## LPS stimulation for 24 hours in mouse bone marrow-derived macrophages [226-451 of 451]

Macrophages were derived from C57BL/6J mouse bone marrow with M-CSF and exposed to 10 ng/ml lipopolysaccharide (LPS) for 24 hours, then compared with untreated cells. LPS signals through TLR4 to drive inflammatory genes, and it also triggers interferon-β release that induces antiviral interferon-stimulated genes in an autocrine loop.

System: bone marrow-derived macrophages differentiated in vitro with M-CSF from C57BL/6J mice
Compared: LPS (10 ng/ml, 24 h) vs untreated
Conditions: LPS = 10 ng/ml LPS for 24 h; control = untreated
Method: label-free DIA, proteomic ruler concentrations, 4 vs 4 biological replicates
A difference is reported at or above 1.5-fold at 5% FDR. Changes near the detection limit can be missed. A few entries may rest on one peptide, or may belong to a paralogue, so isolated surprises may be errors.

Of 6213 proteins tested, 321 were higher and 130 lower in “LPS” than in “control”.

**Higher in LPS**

| gene | accession | factor | q |
| --- | --- | --- | --- |
| Slc31a2 | Q9CPU9 | 2.7× | 0.006 |
| H2-T23 | P06339 | 2.7× | 0.0006 |
| Cebpb | P28033 | 2.6× | 0.0005 |
| Slfn9 | B1ARD6 | 2.6× | 0.05 |
| Ca13 | Q9D6N1 | 2.6× | 0.0002 |
| Gm5431 | Q5NCB3 | 2.6× | 0.04 |
| Lgals9 | O08573 | 2.6× | 0.006 |
| Nlrp3 | Q8R4B8 | 2.6× | 0.009 |
| Clec4a1 | Q80UI7 | 2.5× | 0.01 |
| Hck | P08103 | 2.5× | 6e-05 |
| Ifitm3 | Q9CQW9 | 2.5× | 0.0002 |
| Tmcc3 | Q8R310 | 2.5× | 0.01 |
| Slfn2 | Q9Z0I6 | 2.5× | 0.004 |
| Pilra | Q2YFS3 | 2.5× | 0.003 |
| 9930111J21Rik1 | Q5SVP0 | 2.4× | 0.0003 |
| Helz2 | E9QAM5 | 2.4× | 0.0003 |
| Slc2a6 | Q3UDF0 | 2.4× | 0.002 |
| Alas1 | Q8VC19 | 2.4× | 0.04 |
| Plekhn1 | Q8C886 | 2.4× | 0.05 |
| Coa5 | Q99M07 | 2.4× | 0.03 |
| Pnp2 | Q9D8C9 | 2.4× | 0.002 |
| Fndc3a | Q8BX90 | 2.4× | 0.0005 |
| Tnfrsf1b | P25119 | 2.4× | 0.0004 |
| N4bp1 | Q6A037 | 2.4× | 0.007 |
| Src | P05480 | 2.4× | 9e-05 |
| Nectin4 | Q8R007 | 2.3× | 0.002 |
| Trex1 | Q91XB0 | 2.3× | 0.0009 |
| Tor3a | Q9ER38 | 2.3× | 0.001 |
| Nt5c3a | Q9D020 | 2.3× | 0.0006 |
| Tnfrsf14 | Q80WM9 | 2.3× | 0.01 |
| Rbm43 | Q99J64 | 2.3× | 0.0007 |
| Dusp28 | Q8BTR5 | 2.3× | 0.003 |
| H2-K1 | P01901 | 2.3× | 0.0001 |
| Dtx3l | Q3UIR3 | 2.3× | 0.0008 |
| Sqstm1 | Q64337 | 2.3× | 0.002 |
| Fth1 | P09528 | 2.3× | 0.001 |
| Enpp4 | Q8BTJ4 | 2.3× | 0.0006 |
| Tapbp | Q9R233 | 2.3× | 0.0001 |
| Stat2 | Q9QXJ2 | 2.2× | 0.001 |
| Ncam1 | P13595 | 2.2× | 0.001 |
| Sirpb1c | K7N6K7 | 2.2× | 0.0004 |
| Clec4a3 | Q8JZX6 | 2.2× | 0.04 |
| Mthfr | Q9WU20 | 2.2× | 0.004 |
| Nfkb2 | Q9WTK5 | 2.2× | 0.0002 |
| Ifi35 | Q9D8C4 | 2.2× | 0.003 |
| Oas1a | P11928 | 2.2× | 0.004 |
| Stat1 | Q99K94 | 2.2× | 0.0002 |
| Lacc1 | Q8BZT9 | 2.2× | 0.003 |
| Irf9 | Q61179 | 2.2× | 0.03 |
| Hspa1b | P17879 | 2.1× | 0.0003 |
| Klhdc10 | Q6PAR0 | 2.1× | 0.006 |
| Ddx60 | E9PZQ1 | 2.1× | 0.01 |
| Clec2d | Q91V08 | 2.1× | 0.0006 |
| Fas | P25446 | 2.1× | 0.002 |
| Slc31a1 | Q8K211 | 2.1× | 0.0006 |
| Relb | Q04863 | 2.1× | 0.001 |
| Tap1 | P21958 | 2.1× | 0.0001 |
| Bst1 | A0A0R4J190 | 2× | 0.005 |
| Pnp | Q543K9 | 2× | 0.002 |
| Junb | P09450 | 2× | 0.003 |
| Znf281 | Q99LI5 | 2× | 0.008 |
| Nadk | P58058 | 2× | 0.0007 |
| Kctd12 | A0A0R4J2B2 | 2× | 0.0006 |
| Fam241a | Q9CZL2 | 2× | 0.0006 |
| Rigi | Q6Q899 | 2× | 0.001 |
| Oas2 | E9Q9A9 | 2× | 0.006 |
| Lrrc8c | Q8R502 | 2× | 0.004 |
| Rnf135 | Q9CWS1 | 2× | 0.003 |
| Themis2 | Q91YX0 | 2× | 0.001 |
| Ifi211 | P0DOV1 | 2× | 0.002 |
| Tlr1 | Q9EPQ1 | 2× | 0.04 |
| Ikbke | Q9R0T8 | 2× | 0.0003 |
| Msr1 | P30204 | 2× | 0.02 |
| Tap2 | P36371 | 2× | 0.0002 |
| Rnf114 | Q9ET26 | 1.9× | 0.002 |
| Gas7 | B1ATI9 | 1.9× | 0.001 |
| Sos1 | Q62245 | 1.9× | 0.01 |
| Stat3 | P42227 | 1.9× | 0.0001 |
| Znfx1 | Q8R151 | 1.9× | 0.001 |
| Tlr2 | G3X8Y8 | 1.9× | 0.01 |
| Dnaja1 | P63037 | 1.9× | 0.0009 |
| Pirb | P97484 | 1.9× | 0.04 |
| Parp14 | Q2EMV9 | 1.9× | 0.001 |
| Fyn | P39688 | 1.9× | 0.003 |
| Adar | Q99MU3 | 1.9× | 0.0006 |
| Pou2f2 | Q00196 | 1.9× | 0.009 |
| St3gal1 | P54751 | 1.9× | 0.02 |
| Rnaseh2a | Q9CWY8 | 1.9× | 0.002 |
| Filip1l | Q6P6L0 | 1.9× | 0.05 |
| Mllt6 | B1AR09 | 1.9× | 0.04 |
| Apobec3 | Q99J72 | 1.9× | 0.006 |
| Vasp | P70460 | 1.9× | 0.002 |
| 4931408C20Rik | E9PWP9 | 1.9× | 0.05 |
| Cd302 | Q9DCG2 | 1.9× | 0.03 |
| Dgkh | D3YXJ0 | 1.9× | 0.04 |
| Dram1 | Q9DC58 | 1.8× | 0.008 |
| Plek | Q9JHK5 | 1.8× | 0.0008 |
| Mlkl | Q9D2Y4 | 1.8× | 0.02 |
| Oas1g | Q8K469 | 1.8× | 0.001 |
| Parp9 | Q8CAS9 | 1.8× | 0.03 |
| Ift22 | Q9DAI2 | 1.8× | 0.002 |
| Trim21 | Q3U7K7 | 1.8× | 0.01 |
| Gbp9 | Q8BTS3 | 1.8× | 0.0006 |
| Lpcat2 | Q8BYI6 | 1.8× | 0.001 |
| Sp100 | Q8C405 | 1.8× | 0.004 |
| Abcd4 | O89016 | 1.8× | 0.02 |
| Tle3 | Q08122 | 1.8× | 0.02 |
| Rilpl2 | Q99LE1 | 1.8× | 0.004 |
| Bfar | Q8R079 | 1.8× | 0.005 |
| Pyhin1 | Q8BV49 | 1.7× | 0.001 |
| Slc16a3 | P57787 | 1.7× | 0.01 |
| Scarf1 | Q5ND28 | 1.7× | 0.03 |
| Adgre1 | Q61549 | 1.7× | 0.04 |
| Sipa1l1 | Q8C0T5 | 1.7× | 0.04 |
| Chmp4b | Q9D8B3 | 1.7× | 0.0001 |
| Cd14 | P10810 | 1.7× | 0.005 |
| Inpp5b | Q8K337 | 1.7× | 0.0009 |
| Cers6 | Q8C172 | 1.7× | 0.008 |
| Tifa | Q793I8 | 1.7× | 0.02 |
| Uba7 | Q9DBK7 | 1.7× | 0.001 |
| Ehd1 | Q9WVK4 | 1.7× | 0.0004 |
| Morc3 | F7BJB9 | 1.7× | 0.0008 |
| Tapbpl | Q8VD31 | 1.7× | 0.006 |
| Casp7 | P97864 | 1.7× | 0.0005 |
| Gvin1 | Q80SU7 | 1.7× | 0.001 |
| Gca | Q8VC88 | 1.7× | 0.04 |
| Eif2ak2 | Q03963 | 1.7× | 0.02 |
| Pik3r5 | Q5SW28 | 1.7× | 0.005 |
| Cept1 | Q8BGS7 | 1.7× | 0.004 |
| Mocs1 | Q5RKZ7 | 1.7× | 0.02 |
| Psme2 | P97372 | 1.7× | 0.0001 |
| H2-D1 | P01899 | 1.7× | 0.0001 |
| Arel1 | Q8CHG5 | 1.7× | 0.05 |
| Lztfl1 | Q9JHQ5 | 1.7× | 0.0004 |
| Casp1 | P29452 | 1.7× | 0.001 |
| Ripk2 | P58801 | 1.7× | 0.0006 |
| Mov10 | P23249 | 1.7× | 0.002 |
| Ticam2 | Q8BJQ4 | 1.7× | 0.04 |
| Moxd2 | Q7TT41 | 1.7× | 0.006 |
| Fcgr3 | P08508 | 1.7× | 0.02 |
| Tfe3 | Q64092 | 1.7× | 0.04 |
| Kpna3 | O35344 | 1.7× | 0.0004 |
| Ppfibp2 | O35711 | 1.7× | 0.03 |
| Zc3h7a | E9PWW6 | 1.7× | 0.05 |
| Rcsd1 | Q3UZA1 | 1.7× | 0.006 |
| Bcl10 | Q9Z0H7 | 1.7× | 0.0008 |
| Pml | Q60953 | 1.7× | 0.0004 |
| Rap2c | Q8BU31 | 1.6× | 0.007 |
| Prkcd | P28867 | 1.6× | 0.004 |
| Oas3 | Q8VI93 | 1.6× | 0.006 |
| Slc25a22 | Q9D6M3 | 1.6× | 0.001 |
| Cmklr1 | P97468 | 1.6× | 0.04 |
| Mndal | D0QMC3 | 1.6× | 0.003 |
| Rit1 | P70426 | 1.6× | 0.002 |
| Sec14l1 | A8Y5H7 | 1.6× | 0.001 |
| Gk | Q64516 | 1.6× | 0.005 |
| Zc3hav1 | D3Z5I1 | 1.6× | 0.05 |
| Smg7 | Q5RJH6 | 1.6× | 0.03 |
| Stau1 | Q9DBE7 | 1.6× | 0.001 |
| Larp1 | Q6ZQ58 | 1.6× | 0.0003 |
| Daam1 | Q8BPM0 | 1.6× | 0.04 |
| Ccdc25 | Q78PG9 | 1.6× | 0.001 |
| Pik3ap1 | Q9EQ32 | 1.6× | 0.0008 |
| Ncoa7 | Q6DFV7 | 1.6× | 0.01 |
| Prex1 | Q69ZK0 | 1.6× | 0.01 |
| Dst | Q91ZU6 | 1.6× | 0.04 |
| Cox16 | Q9CR63 | 1.6× | 0.03 |
| Ms4a7 | E9Q9V5 | 1.6× | 0.01 |
| Clec4a | Q9QZ15 | 1.6× | 0.03 |
| Gsdmd | Q9D8T2 | 1.6× | 0.0003 |
| Tor1aip2 | Q8BYU6 | 1.6× | 0.02 |
| Mob3c | Q8BJG4 | 1.6× | 0.004 |
| Hat1 | Q8BY71 | 1.6× | 0.01 |
| Rasa4 | Q6PFQ7 | 1.6× | 0.0002 |
| Hspa1a | Q61696 | 1.6× | 0.03 |
| Fcgr1 | P26151 | 1.6× | 0.0005 |
| Marcks | P26645 | 1.6× | 0.03 |
| Rnaset2a/Rnaset2b | C0HKG5 | 1.6× | 0.0001 |
| Rbm22 | Q8BHS3 | 1.6× | 0.03 |
| Bsg | P18572 | 1.6× | 0.0009 |
| Fabp3 | P11404 | 1.6× | 0.003 |
| Rnf213 | E9Q555 | 1.6× | 0.001 |
| Prdx5 | P99029 | 1.6× | 0.0004 |
| Lrch1 | P62046 | 1.6× | 0.001 |
| Jpt1 | P97825 | 1.6× | 0.04 |
| Mocs2 | Q9Z223 | 1.6× | 0.01 |
| Lrrc25 | Q8K1T1 | 1.6× | 0.0009 |
| Ifi204 | P0DOV2 | 1.6× | 0.0006 |
| Fdx1 | P46656 | 1.6× | 0.02 |
| Ogfr | Q99PG2 | 1.6× | 0.0007 |
| Mcl1 | P97287 | 1.5× | 0.003 |
| Dennd1a | Q8K382 | 1.5× | 0.03 |
| Plod3 | Q9R0E1 | 1.5× | 0.03 |
| Lyn | P25911 | 1.5× | 0.003 |
| Lgals3bp | Q07797 | 1.5× | 0.006 |
| Samhd1 | Q60710 | 1.5× | 0.001 |
| Stim2 | P83093 | 1.5× | 0.05 |
| Aif1 | O70200 | 1.5× | 0.01 |
| Rab32 | Q9CZE3 | 1.5× | 0.02 |
| Riox2 | Q8CD15 | 1.5× | 0.02 |
| Aldh1b1 | Q9CZS1 | 1.5× | 0.006 |
| Irgm1 | Q60766 | 1.5× | 0.0009 |
| Trim34a | Q99PP6 | 1.5× | 0.004 |
| Limd2 | Q8BGB5 | 1.5× | 0.004 |
| Samd9l | E9PX59 | 1.5× | 0.008 |
| Nampt | Q99KQ4 | 1.5× | 0.0003 |
| Tdrd7 | Q8K1H1 | 1.5× | 0.006 |
| Kpna4 | O35343 | 1.5× | 0.009 |

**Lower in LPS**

| gene | accession | factor | q |
| --- | --- | --- | --- |
| Gm2a | Q60648 | 1.6× | 0.03 |
| Frrs1 | A0A0G2JFP4 | 1.6× | 0.02 |
| Dpp7 | Q9ET22 | 1.6× | 0.02 |
| Arsk | Q9D2L1 | 1.6× | 0.05 |
| Naga | Q9QWR8 | 1.6× | 0.03 |
| Tspan14 | Q8QZY6 | 1.6× | 0.008 |
| Elp3 | Q9CZX0 | 1.5× | 0.0009 |
| Siae | P70665 | 1.5× | 0.03 |
| Cdk14 | O35495 | 1.5× | 0.02 |
| Cerk | Q8K4Q7 | 1.5× | 0.03 |
| Nfkbib | Q60778 | 1.5× | 0.04 |
| Nhlrc3 | Q8CCH2 | 1.5× | 0.005 |
| Fuca1 | Q99LJ1 | 1.5× | 0.03 |
| C1qc | Q02105 | 1.5× | 0.003 |
| Hexa | P29416 | 1.5× | 0.003 |
| Gpnmb | Q99P91 | 1.5× | 0.02 |
| Galc | P54818 | 1.5× | 0.03 |
| Ly86 | O88188 | 1.5× | 0.03 |